Title: Protein content of human Huh1 hepatocellular carcinoma cells expressing a control shRNA (rows 1–529 of 3709)

Huh1 is a human hepatocellular carcinoma cell line. These cells carried a non-targeting control shRNA and served as the reference for knockdown of fructosamine-3-kinase (FN3K), an enzyme that removes sugar adducts from glycated lysines. Whole-cell lysates were separated by gel and analysed by LC-MS/MS with spectral counting.

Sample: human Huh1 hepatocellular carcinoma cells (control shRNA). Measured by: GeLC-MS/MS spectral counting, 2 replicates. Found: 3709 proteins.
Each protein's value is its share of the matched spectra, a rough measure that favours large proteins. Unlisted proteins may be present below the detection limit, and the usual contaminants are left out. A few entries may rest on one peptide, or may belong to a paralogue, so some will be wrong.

gene_name	abundance (%)
AKR1B10	1.5
AKR1C1	1.1
HSPD1	1
ACTB	0.86
EEF1A1	0.83
GAPDH	0.82
ACTG1	0.8
ENO1	0.77
AKR1C3	0.73
HSP90AB1	0.65
FLNB	0.53
DYNC1H1	0.53
AKR1C2	0.53
HSP90AA1	0.51
TUBB	0.51
EEF1A2	0.51
CES1	0.5
AKR1B15	0.5
PKM	0.5
PRKDC	0.5
TUBB4B	0.46
TKT	0.43
FASN	0.42
TUBB2B	0.41
ALDH1A1	0.4
TUBA1C	0.4
EEF2	0.38
TUBB2A	0.37
TUBB4A	0.36
FLNA	0.36
TUBA1A	0.34
CLTC	0.34
AHNAK	0.32
SPTAN1	0.31
TUBA4A	0.31
LRPPRC	0.3
HSPA8	0.29
PLEC	0.28
GCN1	0.27
G6PD	0.27
TUBB3	0.25
SPTBN1	0.24
AKR1C4	0.24
ENO2	0.23
TLN1	0.23
UBA1	0.22
HSPA9	0.22
ALDOA	0.22
CPS1	0.21
POTEF	0.21
HSPA5	0.21
LMNA	0.2
VCP	0.2
PTGR1	0.19
EPPK1	0.19
HNRNPU	0.19
MYH9	0.19
HSPA1A	0.19
PRDX1	0.19
PPIA	0.19
CSE1L	0.19
EPRS1	0.19
LDHA	0.19
HSP90AB3P	0.19
UGDH	0.19
SQSTM1	0.19
TUBB6	0.18
HSPA4	0.18
EIF4A1	0.18
KRT8	0.17
PGD	0.17
KRT18	0.17
KTN1	0.17
HSP90B1	0.16
HNRNPM	0.16
XRCC5	0.16
ACTN4	0.16
HNRNPK	0.16
ACTBL2	0.16
SF3B1	0.16
PRPF8	0.16
IQGAP1	0.16
DHX9	0.16
MSN	0.16
P4HB	0.16
TUBB8	0.16
EIF3A	0.15
ATP5F1B	0.15
PGK1	0.15
GPI	0.15
PARP1	0.15
ATP2A2	0.14
RNF213	0.14
TCP1	0.14
EIF4G1	0.14
GANAB	0.14
NPM1	0.14
EEF1G	0.14
ATP1A1	0.14
CCT7	0.14
TPR	0.14
SNRNP200	0.14
SND1	0.14
TRIM28	0.13
CANX	0.13
TRAP1	0.13
CAND1	0.13
FN1	0.12
HYOU1	0.12
RPS27A	0.12
ANXA2	0.12
IARS1	0.12
TPI1	0.12
PCBP2	0.12
ACLY	0.12
PFN1	0.12
CCT2	0.12
UBB	0.12
UBA52	0.12
POTEI	0.11
MTHFD1	0.11
HADHA	0.11
MATR3	0.11
YWHAE	0.11
PCBP1	0.11
GTF2I	0.11
MACF1	0.11
CCT4	0.11
NUMA1	0.11
SF3B3	0.11
CCT5	0.11
LDHB	0.11
ACSL4	0.11
KPNB1	0.11
UBA6	0.11
CCT6A	0.11
IPO5	0.11
CCT3	0.11
ATP5F1A	0.11
VARS1	0.11
HSP90AA2P	0.11
VDAC1	0.11
HDLBP	0.11
PDIA4	0.11
PSMD2	0.11
ACTN1	0.11
IDH1	0.11
COPB1	0.1
CAD	0.1
MYBBP1A	0.1
HSP90AB2P	0.1
XPO1	0.1
NES	0.1
PDIA3	0.1
HUWE1	0.1
RPL4	0.1
RRBP1	0.1
XRCC6	0.1
POR	0.1
NCL	0.099
TXNRD1	0.098
COPA	0.098
MDH2	0.097
CCT8	0.097
EIF3B	0.096
HSPA1L	0.095
HSPH1	0.095
AARS1	0.094
RPS3	0.094
PTBP1	0.093
RACK1	0.092
LARS1	0.092
RPN1	0.091
PRDX2	0.09
HSPA2	0.09
HNRNPA2B1	0.09
DDB1	0.089
MAP4	0.089
NME2	0.089
COPG1	0.088
EZR	0.088
ATIC	0.088
HNRNPA1	0.087
PSMD1	0.087
RPL6	0.086
CFL1	0.085
SLC25A5	0.085
LMNB1	0.085
VIM	0.085
GDI2	0.085
ANXA2P2	0.085
RDX	0.085
MCM4	0.083
PPP2R1A	0.083
AP2B1	0.083
PFKP	0.083
RPL5	0.082
UGGT1	0.082
IPO7	0.081
VCL	0.081
SSB	0.081
HSPA6	0.081
DDX5	0.081
LONP1	0.08
XPO5	0.08
RAN	0.08
RPS7	0.08
GART	0.08
TALDO1	0.079
RPL7	0.079
DDX3X	0.079
HNRNPH1	0.079
EIF3C	0.079
EIF4A2	0.079
PRDX6	0.079
EFTUD2	0.079
AHCY	0.079
EPHX1	0.078
NQO1	0.078
AKR1B1	0.078
HK1	0.078
PC	0.077
IQGAP2	0.077
STIP1	0.077
TNPO1	0.076
CHD4	0.076
GSTA2	0.076
GOLGB1	0.076
TFRC	0.075
CTNNA1	0.075
POTEJ	0.075
GSTA1	0.075
SEC23A	0.074
PABPC1	0.074
MAP2	0.074
ME1	0.073
RPL3	0.073
QARS1	0.073
SLC25A6	0.073
NUP205	0.073
CAP1	0.073
DDX21	0.072
SRRM2	0.072
NME1	0.072
CLTCL1	0.072
KIF5B	0.072
UGT1A6	0.072
RANBP2	0.072
DST	0.071
EIF4A3	0.071
NONO	0.071
AP1B1	0.071
MCM3	0.071
ECPAS	0.071
SMC3	0.071
DHX15	0.07
ESYT1	0.07
EIF5A	0.07
DIAPH1	0.069
USP9X	0.069
MCM2	0.069
PDCD6IP	0.068
HSPB1	0.068
FUBP1	0.067
IMMT	0.067
NME2P1	0.067
SF3A1	0.067
DDX17	0.067
GFPT1	0.067
TPP2	0.067
MTTP	0.066
EEF1D	0.066
MARS1	0.066
PA2G4	0.066
COPB2	0.066
ARF1	0.065
DDX39B	0.065
GARS1	0.065
ARF3	0.065
CNOT1	0.065
YWHAZ	0.065
LGALS4	0.065
SFPQ	0.065
KHSRP	0.064
HECTD1	0.064
PYGL	0.064
MYH14	0.064
PFAS	0.064
DSP	0.064
PGAM1	0.064
TAGLN2	0.064
ILF3	0.063
TMPO	0.063
DDX1	0.063
RPS2	0.063
HSP90AB4P	0.062
RPS3A	0.062
SMC1A	0.062
EIF5B	0.062
ACACA	0.062
TUFM	0.062
SYNCRIP	0.062
RARS1	0.062
ALDH2	0.062
CTNND1	0.061
TUBB1	0.061
ATP1A3	0.061
IPO4	0.061
SMC2	0.061
PLS3	0.061
RRP12	0.06
NASP	0.06
H2BC5	0.06
H2BC13	0.06
H2BC14	0.06
H2BC18	0.06
ACADVL	0.059
SLC25A4	0.059
FLNC	0.059
ACSL3	0.059
SMC4	0.059
AGL	0.059
RANGAP1	0.059
EEA1	0.059
RPN2	0.058
SF3B2	0.058
EML4	0.058
H2BC3	0.058
H2BC11	0.058
GMPS	0.058
ETFA	0.058
RPSA	0.058
SFN	0.058
RAB1B	0.057
SEC31A	0.057
GSR	0.057
IDE	0.057
CLUH	0.056
PRDX3	0.056
CALR	0.056
DARS1	0.056
TGM2	0.056
PEBP1	0.056
NPEPPS	0.056
RPS4X	0.056
ETFB	0.056
H2BC26	0.056
SLC25A13	0.056
ACO1	0.055
RAB1A	0.055
YBX1	0.055
LARP1	0.055
EIF5AL1	0.055
PGM1	0.055
NAMPT	0.055
G3BP1	0.055
RAB10	0.055
YWHAQ	0.055
MKI67	0.055
ECHS1	0.055
ADAR	0.054
HNRNPA1L2	0.054
DDX3Y	0.054
ANXA1	0.054
DCTN1	0.053
MYO1C	0.053
ANXA5	0.053
SLC1A5	0.053
MCM7	0.053
UPF1	0.053
EIF3L	0.053
POLR2A	0.053
IARS2	0.053
HSD17B4	0.052
PAICS	0.052
NSUN2	0.052
ZC3HAV1	0.052
MYO1B	0.051
USP5	0.051
GLUD1	0.051
YWHAB	0.051
HNRNPF	0.051
MCM5	0.051
WDR1	0.051
MYO6	0.051
PABPC4	0.051
GCLC	0.05
PNP	0.05
USO1	0.05
ATP1A2	0.05
NUP155	0.05
PDIA6	0.05
CTNNB1	0.05
VDAC2	0.05
ARCN1	0.05
FKBP4	0.05
OGDH	0.05
PSMD3	0.05
UGT1A1	0.049
TARS1	0.049
MAPRE1	0.049
SEC24C	0.049
CKAP5	0.049
ASPH	0.049
EDC4	0.049
ACAT1	0.049
PRDX4	0.049
ABCB1	0.048
KYNU	0.048
ATP6V1A	0.048
PARK7	0.048
PHGDH	0.048
NCAPD2	0.048
DDX46	0.048
SRRT	0.048
DDX39A	0.048
PPA1	0.048
GLRX3	0.048
NUP93	0.048
MDN1	0.048
SUPT6H	0.048
HNRNPH2	0.048
CKB	0.048
ATP2A1	0.048
ALDH18A1	0.048
SRRM1	0.047
ATP2B1	0.047
PYGB	0.047
DNM2	0.047
HADHB	0.047
USP7	0.047
HCFC1	0.047
MCM6	0.046
ARF5	0.046
NOMO2	0.046
ACO2	0.046
RPLP0	0.046
ARF4	0.046
EPB41L2	0.046
HNRNPR	0.046
HNRNPL	0.046
LMNB2	0.045
UBA2	0.045
SOD2	0.045
ECH1	0.045
YWHAG	0.045
LTA4H	0.045
ABCF1	0.045
IMPDH2	0.045
EIF2S3	0.045
CPT1A	0.045
NOMO1	0.045
CS	0.045
SKIV2L2	0.045
UBAP2L	0.045
HEATR1	0.045
PLS1	0.045
GOT2	0.045
DHX30	0.045
BAG6	0.045
RPL7A	0.045
RRM1	0.045
YARS1	0.044
DDOST	0.044
RPS6	0.044
RPS13	0.044
SMCHD1	0.044
PSMB3	0.044
UTP20	0.044
BZW1	0.044
UQCRC2	0.044
CYFIP1	0.044
DNAJA1	0.044
TOP2A	0.044
SHMT2	0.044
RPS8	0.043
SLC3A2	0.043
RPS16	0.043
RPS9	0.043
XRN2	0.043
MIA3	0.043
H1-4	0.043
KPNA2	0.043
PHB	0.043
THOC2	0.043
AP2A2	0.043
VPS35	0.043
USP14	0.043
HSP90AA5P	0.043
PSME2	0.042
NAA15	0.042
RPL9	0.042
PRDX5	0.042
PRKCSH	0.042
ACIN1	0.042
FAM120A	0.042
RPL13A	0.042
PHB2	0.042
RPL13	0.042
TCERG1	0.042
EIF2S1	0.042
AP2A1	0.041
CUL4B	0.041
LRP1	0.041
CSDE1	0.041
RTN4	0.041
DNM1L	0.041
KARS1	0.041
MTOR	0.041
PPIB	0.041
SERBP1	0.041
CTSD	0.041
RAD50	0.041
RUVBL2	0.04
SEC16A	0.04
BLVRB	0.04
GBE1	0.04
PRPF6	0.04
MYH10	0.04
PNPT1	0.04
APEX1	0.04
ATP5PO	0.04
H1-2	0.04
RAB7A	0.04
CKAP4	0.04
PSMC4	0.04
GATM	0.04
LAMB1	0.04
SMARCA5	0.039

Several aldo-keto reductases (AKR1B10, AKR1C1, AKR1C2, AKR1C3) sit near the very top, alongside pentose phosphate pathway enzymes such as G6PD and transketolase; these are classic targets of the NRF2 antioxidant transcription factor, which the study places at its centre. Many actin, tubulin and enolase isoforms share most of their peptides, so spectral counts are not always cleanly assignable to individual family members.